## Chlorocebus sabaeus Serine and arginine rich splicing factor 4 (SRSF4)

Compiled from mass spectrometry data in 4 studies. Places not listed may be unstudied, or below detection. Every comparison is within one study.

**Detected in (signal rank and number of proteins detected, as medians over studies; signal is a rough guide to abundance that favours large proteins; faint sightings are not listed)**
COS-7 cells | no. 300 of 7900 (1 study)
Vero E6 cells (Chlorocebus sabaeus with Severe acute respiratory syndrome coronavirus 2) | no. 1600 of 4400 (3 studies, 1000 to 3500)
Vero E6 cells | no. 2100 of 5100 (2 studies, 540 to 3700)